# Nf2 (Merlin) in Mus musculus [P46662]

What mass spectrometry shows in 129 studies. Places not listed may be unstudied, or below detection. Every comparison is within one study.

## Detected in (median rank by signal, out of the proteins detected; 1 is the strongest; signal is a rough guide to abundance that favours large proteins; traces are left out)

* Hepa 1-6 cells — #1900 of 7800 (1 study)
* kidney glomerulus — #2100 of 8800 (1 study)
* MII oocytes — #1700 of 5200 (2 studies, 1200 to 2200)
* MIN6 cells — #2200 of 8300 (1 study)
* late 1-cell embryo — #1700 of 5200 (2 studies, 1200 to 2300)
* late 2-cell embryo — #1800 of 5200 (2 studies, 1200 to 2400)
* podocytes — #2400 of 7400 (1 study)
* naive CD4+ T cells — #1800 of 4200 (2 studies, 1800 to 1900)
* frontal cortex — #2100 of 5400 (2 studies, 1100 to 3100)
* primary neurons — #2800 of 9200 (1 study)
* brain endothelial cells — #2500 of 7200 (1 study)
* glomeruli — #3000 of 9700 (1 study)
* embryo head — #2700 of 7400 (1 study)
* adipose tissue — #2700 of 6500 (1 study)
* thalamus — #3100 of 8800 (1 study)
* microglia — #2600 of 6000 (3 studies, 1600 to 6500)
* cortical neurons — #3000 of 7000 (2 studies, 1500 to 4500)
* mini-oocytes — #3000 of 6000 (1 study)
* forebrain — #3300 of 7600 (1 study)
* gonadal white adipocytes — #3400 of 7600 (1 study)
* LM3 cells — #3000 of 5800 (1 study)
* embryonic cerebral cortex — #3100 of 6200 (2 studies, 2300 to 3900)
* diaphragm — #3100 of 6100 (1 study)
* bone marrow-derived macrophages — #3400 of 7100 (2 studies, 1800 to 5000)
* heart left ventricle — #2900 of 5100 (1 study)
* hypothalamus — #3400 of 6700 (2 studies, 2600 to 4200)
* spinal cord — #2800 of 4600 (2 studies, 1400 to 4300)
* liver — #3300 of 6400 (9 studies, middle half 2500 to 4600)
* striatum — #3700 of 7800 (3 studies, 2400 to 4900)
* heart — #3000 of 4900 (1 study)
* fibroblasts — #3900 of 7900 (1 study)
* hippocampal neurons — #3900 of 8000 (1 study)
* CD8+ T cells — #3800 of 7700 (1 study)
* Hoxb8-derived macrophages — #2900 of 4300 (1 study)
* cerebral cortex — #3900 of 7600 (2 studies, 3800 to 3900)
* astrocytes — #3600 of 6800 (2 studies, 3300 to 4000)
* soleus muscle — #3100 of 4800 (1 study)
* epididymal white adipose tissue — #3000 of 4400 (1 study)
* gastruloids — #3300 of 5500 (1 study)
* neural stem cells — #3600 of 6200 (2 studies, 1900 to 5200)
* Th17 cells — #3700 of 6000 (1 study)
* hippocampus — #3800 of 6700 (8 studies, middle half 3500 to 4100)
* pluripotent stem cells — #4000 of 7000 (1 study)
* sciatic nerve — #3600 of 5800 (2 studies, 2300 to 4900)
* brain — #4200 of 7500 (10 studies, middle half 3600 to 4900)
* cortical neurons (Mus musculus with West Nile virus) — #3400 of 4800 (1 study)
* mast cells — #3900 of 6600 (1 study)
* kidney — #4100 of 7100 (4 studies, 3800 to 4500)
* retina — #4200 of 7300 (1 study)
* C2C12 cells — #4200 of 7200 (1 study)
* brown adipose tissue — #3700 of 5400 (2 studies, 3200 to 4200)
* cancer-associated fibroblasts — #3700 of 5500 (1 study)
* colon — #4400 of 7500 (1 study)
* lung — #4700 of 8400 (5 studies, 2900 to 5800)
* mammary xenograft tumor (Homo sapiens with Mus musculus) — #4600 of 8100 (1 study)
* pancreatic islets — #4800 of 8500 (2 studies, 4400 to 5100)
* cardiac outflow tract — #4100 of 6200 (1 study)
* dorsal root ganglion — #4900 of 8800 (2 studies)
* lung fibroblasts — #4500 of 7100 (1 study)
* embryonic stem cells — #4400 of 7000 (4 studies, 2500 to 4500)
* Th2 cells — #4600 of 7200 (1 study)
* testis — #5300 of 9500 (2 studies, 4900 to 5600)
* embryonic fibroblasts — #5100 of 8300 (4 studies, 3800 to 6000)
* thoracic aorta — #5200 of 7900 (1 study)
* colon epithelial cells — #5200 of 7700 (1 study)
* visceral adipose tissue — #5600 of 8700 (1 study)
* subcutaneous adipose tissue — #5800 of 8700 (1 study)
* hepatoma cells — #5800 of 8600 (1 study)
* stomach — #5600 of 8000 (2 studies, 5300 to 5900)
* spinal cord macrophages — #5800 of 8400 (1 study)

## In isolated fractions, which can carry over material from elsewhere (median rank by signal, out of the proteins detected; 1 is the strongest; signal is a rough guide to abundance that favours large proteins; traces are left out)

* brain and spinal cord, myelin — #1300 of 4400 (1 study)

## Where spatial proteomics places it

* plasma membrane — cortical neurons, E14TG2a cells

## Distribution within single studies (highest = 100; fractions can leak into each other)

* dorsal spinal cord 100, sciatic nerve 62, dorsal root ganglion 59, paw skin 21
* fractions of neural stem cells: nucleus 100, whole 57, cytosol 41
* fractions of 4T1 cells: small extracellular vesicles 100, large extracellular vesicles 96, blebbisomes 71, motile vesicles 45, down to 2800 g pellet 44

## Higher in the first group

* primary CD4+ T cells from mice transduced with an empty vector | CD3/CD28 activation for 48 h vs non-stimulated, empty vector | 1.7x (n=4)
* in vitro activated cytotoxic T lymphocytes from mouse, maintained in IL-2 | cycloheximide vs none, during 4.5 h anti-CD3 restimulation, Usp30 knockout | 1.6x (n=4)
* NP-40 soluble fraction of left ventricles of 14-17 week old mice | Rbm20 R636Q knock-in vs wild type | 1.4x (n=6)
* quiescent primary lung fibroblasts from mice, grown to confluence in culture | 32 °C vs 37 °C, both in 350 mOsm/l medium | 1.4x (n=2)
* cultured primary mouse mast cells | IgE and IL-33 vs untreated | 1.7x (n=4)
* oocyte-like cells (mini-oocytes) induced in culture from mouse embryonic stem cells vs fully grown oocytes collected from ovaries of mice | 4F mini-oocytes (day 21) vs in vivo fully grown oocytes | 1.9x (n=3)
* oocyte-like cells (mini-oocytes) induced in culture from mouse embryonic stem cells vs fully grown oocytes collected from ovaries of mice | 8F mini-oocytes (day 21) vs in vivo fully grown oocytes | 1.7x (n=3)

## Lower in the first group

* CD19+ B cells sorted from lymph nodes of adult C57BL/6 mice | LPS and IL-4 (24 h) vs naive | 1.7x (n=3)
* EpCAM+ colonic epithelial cells sorted from distal colon of C57BL/6 mice | wild-type C. rodentium-attached cells (6 dpi) vs uninfected | 1.3x (n=3)
* mouse embryonic stem cell-derived gastruloids | 48 h vs 0 h | 3.4x (n=3)
* intestinal epithelial cells isolated from the colon of mice | wild-type Citrobacter rodentium infection vs uninfected | 1.3x (n=2)

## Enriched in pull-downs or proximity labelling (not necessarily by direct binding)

* streptavidin pull-downs of biotinylated proteins from cortex of adult mice with astrocyte-specific AAV expression | astrocyte TurboID pull-down vs tdTomato control pull-down, both LPS-injected | 4.4x (n=3)
* anti-BMAL1, anti-CLOCK and control IgG chromatin pull-downs from crosslinked nuclear extracts of liver of adult C57BL/6N mice | BMAL1 pull-down vs control IgG | quantified only in Liver BMAL1 (n=4)
* anti-PROX1 and control IgG chromatin pull-downs from crosslinked nuclear extracts of liver of adult C57BL/6N mice | PROX1 pull-down vs control IgG | quantified only in PROX1 (n=4)
* anti-BMAL1, anti-CLOCK and control IgG chromatin pull-downs from crosslinked nuclear extracts of lung of adult C57BL/6N mice | BMAL1 pull-down vs control IgG | quantified only in Lung BMAL1 (n=4)
* biotin-treated BioID pull-downs from mouse MS1 endothelial cells | p60-AmotL2 BioID vs empty vector BioID, both with biotin | quantified only in p60-AmotL2 (n=3)
* anti-FLAG pull-downs from conditionally immortalized mouse podocytes (hsMPs) expressing 3XFLAG-tagged protein | 3XFLAG-YAP pull-down vs 3XFLAG-Ruby pull-down | quantified only in YAP bait (n=5)
* anti-FLAG pull-downs from conditionally immortalized mouse podocytes (hsMPs) expressing 3XFLAG-tagged protein | 3XFLAG-TAZ pull-down vs 3XFLAG-Ruby pull-down | quantified only in TAZ bait (n=5)
* streptavidin pull-downs of APEX2-biotinylated proteins from the substantia nigra pars compacta of adult mice with Anxa1-Cre-targeted dopamine neurons | Anxa1-Cre APEX2 pull-down vs Cre-negative control, Lrrk2 G2019S vehicle | quantified only in G2019S vehicle (n=3)

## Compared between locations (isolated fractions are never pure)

* extracellular vesicles from mouse 4T1 breast cancer cells | MoVes vs small EVs | 2x lower (n=3)
* extracellular vesicles from mouse 4T1 breast cancer cells | MoVes vs large EVs | 2.5x lower (n=3)
* Mus musculus | dorsal spinal cord vs dorsal root ganglia | 1.7x higher (n=6)
* Mus musculus | liver vs brain | 1.4x lower (n=2)
* mouse neural stem cells | nucleus vs whole cell input | 1.7x higher (n=4)
* mouse neural stem cells | nucleus vs cytosol | 2.4x higher (n=4)
* Mus musculus T-cell blasts | TIS vs parental cell lysate | quantified only in CD4 TIS (n=3)
* Mus musculus T-cell blasts | exosomes vs parental cell lysate | quantified only in CD4 exosomes (n=3)
* Mus musculus T-cell blasts | TIS vs parental cell lysate | quantified only in CD8 TIS (n=3)
* Mus musculus T-cell blasts | exosomes vs parental cell lysate | quantified only in CD8 exosomes (n=3)